Acetyl-sulfamethoxazole

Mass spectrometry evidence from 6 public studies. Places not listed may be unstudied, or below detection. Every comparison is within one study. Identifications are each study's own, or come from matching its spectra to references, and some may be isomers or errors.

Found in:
- lung (Homo sapiens) [1 study]
- blood plasma (Homo sapiens) [1 study]
- sputum (Homo sapiens) [1 study]
- coastal seawater (microbial community) [1 study]
- river water (microbial community) [1 study]

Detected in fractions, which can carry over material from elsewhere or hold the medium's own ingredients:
- river water, PPL-extractable dissolved organic matter (microbial community) [1 study]